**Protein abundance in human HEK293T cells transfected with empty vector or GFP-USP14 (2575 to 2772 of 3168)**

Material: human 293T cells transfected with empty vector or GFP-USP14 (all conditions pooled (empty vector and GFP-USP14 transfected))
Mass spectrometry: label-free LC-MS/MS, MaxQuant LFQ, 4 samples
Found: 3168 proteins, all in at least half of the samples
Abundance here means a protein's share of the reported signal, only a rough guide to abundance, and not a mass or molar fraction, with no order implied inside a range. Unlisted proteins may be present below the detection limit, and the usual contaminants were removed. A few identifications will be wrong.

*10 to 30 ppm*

| gene | protein name |
| --- | --- |
| ACADS | Short-chain specific acyl-CoA dehydrogenase, mitochondrial |
| ACOX1 | Peroxisomal acyl-coenzyme A oxidase 1 |
| AGO2 | Protein argonaute-2 |
| ANAPC4 | Anaphase-promoting complex subunit 4 |
| ANXA3 | Annexin A3 |
| AP1S2 | AP-1 complex subunit sigma-2 |
| ARFGAP1 | ADP-ribosylation factor GTPase-activating protein 1 |
| ARFGAP2 | ADP-ribosylation factor GTPase-activating protein 2 |
| ARFIP2 | Arfaptin-2 |
| ARG2 | Arginase-2, mitochondrial |
| ARMC6 | Armadillo repeat-containing protein 6 |
| ARMCX3 | Armadillo repeat-containing X-linked protein 3 |
| ASH2L | Set1/Ash2 histone methyltransferase complex subunit ASH2 |
| ATP13A1 | Endoplasmic reticulum transmembrane helix translocase |
| ATP2B4/ATP2B3 | Plasma membrane calcium-transporting ATPase 4 |
| ATP6V1D | V-type proton ATPase subunit D |
| AURKB | Aurora kinase B |
| BABAM2 | BRISC and BRCA1-A complex member 2 |
| BACC1 | BPTF-associated chromatin complex component 1 |
| BAG5 | BAG family molecular chaperone regulator 5 |
| BAX | Apoptosis regulator BAX |
| BCKDK | Branched-chain alpha-ketoacid dehydrogenase kinase |
| BID | BH3-interacting domain death agonist |
| BIRC6 | Dual E2 ubiquitin-conjugating enzyme/E3 ubiquitin-protein ligase BIRC6 |
| BNIP1 | Vesicle transport protein SEC20 |
| BTAF1 | TATA-binding protein-associated factor 172 |
| C11orf98 | Uncharacterized protein C11orf98 |
| C12orf57 | Protein C10 |
| C9orf78 | Splicing factor C9orf78 |
| CCDC22 | Coiled-coil domain-containing protein 22 |
| CCDC43 | Coiled-coil domain-containing protein 43 |
| CCDC50 | Coiled-coil domain-containing protein 50 |
| CCS | Copper chaperone for superoxide dismutase |
| CD55 | Complement decay-accelerating factor |
| CDK11A/CDK11B | Cyclin-dependent kinase 11A |
| CHAF1A | Chromatin assembly factor 1 subunit A |
| CHID1 | Chitinase domain-containing protein 1 |
| CHM | Rab proteins geranylgeranyltransferase component A 1 |
| CKS2 | Cyclin-dependent kinases regulatory subunit 2 |
| CLPTM1 | Putative lipid scramblase CLPTM1 |
| COIL | Coilin |
| COMMD3 | COMM domain-containing protein 3 |
| COX6A1 | Cytochrome c oxidase subunit 6A1, mitochondrial |
| CREBBP | CREB-binding protein |
| CYP51A1 | Lanosterol 14-alpha demethylase |
| DBR1 | Lariat debranching enzyme |
| DBT | Lipoamide acyltransferase component of branched-chain alpha-keto acid dehydrogenase complex, mitochondrial |
| DNAJC19 | Mitochondrial import inner membrane translocase subunit TIM14 |
| ENPP4 | Bis(5'-adenosyl)-triphosphatase ENPP4 |
| EPN1 | Epsin-1 |
| EPS15 | Epidermal growth factor receptor substrate 15 |
| ERC1 | ELKS/Rab6-interacting/CAST family member 1 |
| ESF1 | ESF1 homolog |
| ETFDH | Electron transfer flavoprotein-ubiquinone oxidoreductase, mitochondrial |
| EXOC1 | Exocyst complex component 1 |
| EXOC7 | Exocyst complex component 7 |
| FAIM | Fas apoptotic inhibitory molecule 1 |
| FDX1 | Adrenodoxin, mitochondrial |
| FKBP15 | FK506-binding protein 15 |
| FNBP4 | Formin-binding protein 4 |
| FTSJ1 | tRNA (cytidine(32)/guanosine(34)-2'-O)-methyltransferase |
| GADD45GIP1 | Large ribosomal subunit protein mL64 |
| GAK | Cyclin-G-associated kinase |
| GATAD2A | Transcriptional repressor p66-alpha |
| GCA | Grancalcin |
| GEMIN2 | Gem-associated protein 2 |
| GHITM | Growth hormone-inducible transmembrane protein |
| GNA13 | Guanine nucleotide-binding protein subunit alpha-13 |
| GNAI2 | Guanine nucleotide-binding protein G(i) subunit alpha-2 |
| GOSR2 | Golgi SNAP receptor complex member 2 |
| GPC4 | Glypican-4 |
| GTF2B | Transcription initiation factor IIB |
| HINT3 | Adenosine 5'-monophosphoramidase HINT3 |
| HSDL1 | Inactive hydroxysteroid dehydrogenase-like protein 1 |
| IFIT5 | Interferon-induced protein with tetratricopeptide repeats 5 |
| INTS13 | Integrator complex subunit 13 |
| ISY1 | Pre-mRNA-splicing factor ISY1 homolog |
| KAT7 | Histone acetyltransferase KAT7 |
| KIDINS220 | Kinase D-interacting substrate of 220 kDa |
| KIF1A | Kinesin-like protein KIF1A |
| KIF22 | Kinesin-like protein KIF22 |
| L2HGDH | L-2-hydroxyglutarate dehydrogenase, mitochondrial |
| LAMTOR2 | Ragulator complex protein LAMTOR2 |
| LCLAT1 | Lysocardiolipin acyltransferase 1 |
| LGALSL | Galectin-related protein |
| LIMS1/LIMS2 | LIM and senescent cell antigen-like-containing domain protein 1 |
| LLPH | Protein LLP homolog |
| LNPK | Endoplasmic reticulum junction formation protein lunapark |
| LYN | Tyrosine-protein kinase Lyn |
| MECP2 | Methyl-CpG-binding protein 2 |
| MED4 | Mediator of RNA polymerase II transcription subunit 4 |
| METTL3 | N(6)-adenosine-methyltransferase catalytic subunit METTL3 |
| MINDY3 | Ubiquitin carboxyl-terminal hydrolase MINDY-3 |
| MMUT | Methylmalonyl-CoA mutase, mitochondrial |
| MON2 | Protein MON2 homolog |
| MRPL14 | Large ribosomal subunit protein uL14m |
| MRPL23 | Large ribosomal subunit protein uL23m |
| MRPL24 | Large ribosomal subunit protein uL24m |
| MTOR | Serine/threonine-protein kinase mTOR |
| MTR | Methionine synthase |
| MVD | Diphosphomevalonate decarboxylase |
| MZT2A/MZT2B | Mitotic-spindle organizing protein 2A |
| NDUFB5 | NADH dehydrogenase [ubiquinone] 1 beta subcomplex subunit 5, mitochondrial |
| NGDN | Neuroguidin |
| NUB1 | NEDD8 ultimate buster 1 |
| NUDCD3 | NudC domain-containing protein 3 |
| NUDT11/NUDT10/NUDT4B | Diphosphoinositol polyphosphate phosphohydrolase 3-beta |
| OGFR | Opioid growth factor receptor |
| ORC2 | Origin recognition complex subunit 2 |
| ORC4 | Origin recognition complex subunit 4 |
| OSBPL9 | Oxysterol-binding protein-related protein 9 |
| OSTF1 | Osteoclast-stimulating factor 1 |
| OXCT1 | Succinyl-CoA:3-ketoacid coenzyme A transferase 1, mitochondrial |
| PAXBP1 | PAX3- and PAX7-binding protein 1 |
| PCBD1 | Pterin-4-alpha-carbinolamine dehydratase |
| PCM1 | Pericentriolar material 1 protein |
| PDCD2L | Programmed cell death protein 2-like |
| PDE6D | Retinal rod rhodopsin-sensitive cGMP 3',5'-cyclic phosphodiesterase subunit delta |
| PDPR | Pyruvate dehydrogenase phosphatase regulatory subunit, mitochondrial |
| PDXP | Chronophin |
| PHC2 | Polyhomeotic-like protein 2 |
| PIGS | GPI-anchor transamidase component PIGS |
| PML | Protein PML |
| POLR3E | DNA-directed RNA polymerase III subunit RPC5 |
| PON2 | Serum paraoxonase/arylesterase 2 |
| PPP1R2/PPP1R2B | Protein phosphatase inhibitor 2 |
| PPP2R1B | Serine/threonine-protein phosphatase 2A 65 kDa regulatory subunit A beta isoform |
| PQBP1 | Polyglutamine-binding protein 1 |
| PRIM1 | DNA primase small subunit |
| PROCR | Endothelial protein C receptor |
| PSMG3 | Proteasome assembly chaperone 3 |
| PSMG4 | Proteasome assembly chaperone 4 |
| PYM1 | Partner of Y14 and mago |
| QSOX2 | Sulfhydryl oxidase 2 |
| RAB5A | Ras-related protein Rab-5A |
| RAB5B | Ras-related protein Rab-5B |
| RABGGTB | Geranylgeranyl transferase type-2 subunit beta |
| RBMS1 | RNA-binding motif, single-stranded-interacting protein 1 |
| RNF126 | E3 ubiquitin-protein ligase RNF126 |
| RSU1 | Ras suppressor protein 1 |
| RWDD1 | RWD domain-containing protein 1 |
| SCCPDH | Saccharopine dehydrogenase-like oxidoreductase |
| SCYL1 | N-terminal kinase-like protein |
| SCYL2 | SCY1-like protein 2 |
| SDAD1 | Protein SDA1 homolog |
| SEL1L | Protein sel-1 homolog 1 |
| SESN2 | Sestrin-2 |
| SH3BGRL3 | SH3 domain-binding glutamic acid-rich-like protein 3 |
| SH3GLB2 | Endophilin-B2 |
| SIGMAR1 | Sigma non-opioid intracellular receptor 1 |
| SLC25A22 | Mitochondrial glutamate carrier 1 |
| SLC44A1 | Choline transporter-like protein 1 |
| SLC4A2 | Anion exchange protein 2 |
| SMARCB1 | SWI/SNF-related matrix-associated actin-dependent regulator of chromatin subfamily B member 1 |
| SMPD4 | Sphingomyelin phosphodiesterase 4 |
| SNCA | Alpha-synuclein |
| SQLE | Squalene monooxygenase |
| SRA1 | Steroid receptor RNA activator 1 |
| SRC | Proto-oncogene tyrosine-protein kinase Src |
| SREK1 | Splicing regulatory glutamine/lysine-rich protein 1 |
| SSU72 | RNA polymerase II subunit A C-terminal domain phosphatase SSU72 |
| STAMBP | STAM-binding protein |
| STX3 | Syntaxin-3 |
| STX5 | Syntaxin-5 |
| STX6 | Syntaxin-6 |
| SUGP2 | SURP and G-patch domain-containing protein 2 |
| TEX264 | Testis-expressed protein 264 |
| THYN1 | Thymocyte nuclear protein 1 |
| TIMM29 | Mitochondrial import inner membrane translocase subunit Tim29 |
| TIMP1 | Metalloproteinase inhibitor 1 |
| TMEM106B | Transmembrane protein 106B |
| TMEM11 | Transmembrane protein 11, mitochondrial |
| TMEM263 | Transmembrane protein 263 |
| TMT1A | Thiol S-methyltransferase TMT1A |
| TOMM5 | Mitochondrial import receptor subunit TOM5 homolog |
| TPM1 | Tropomyosin alpha-1 chain |
| TPM2 | Tropomyosin beta chain |
| TRIP12 | E3 ubiquitin-protein ligase TRIP12 |
| TSSC4 | U5 small nuclear ribonucleoprotein TSSC4 |
| TXNL4A | Thioredoxin-like protein 4A |
| UBAP2 | Ubiquitin-associated protein 2 |
| UBE4A | Ubiquitin conjugation factor E4 A |
| UBR7 | Putative E3 ubiquitin-protein ligase UBR7 |
| UFSP2 | Ufm1-specific protease 2 |
| USP11 | Ubiquitin carboxyl-terminal hydrolase 11 |
| UTP25 | U3 small nucleolar RNA-associated protein 25 homolog |
| VASP | Vasodilator-stimulated phosphoprotein |
| VKORC1L1 | Vitamin K epoxide reductase complex subunit 1-like protein 1 |
| VPS25 | Vacuolar protein-sorting-associated protein 25 |
| WASHC2C/WASHC2A | WASH complex subunit 2C |
| WDFY1 | WD repeat and FYVE domain-containing protein 1 |
| WDR48 | WD repeat-containing protein 48 |
| WDR74 | WD repeat-containing protein 74 |
| WRNIP1 | ATPase WRNIP1 |
| YAP1 | Transcriptional coactivator YAP1 |
| ZNF346 | Zinc finger protein 346 |
| ZNF428 | Zinc finger protein 428 |
| ZNF768 | Zinc finger protein 768 |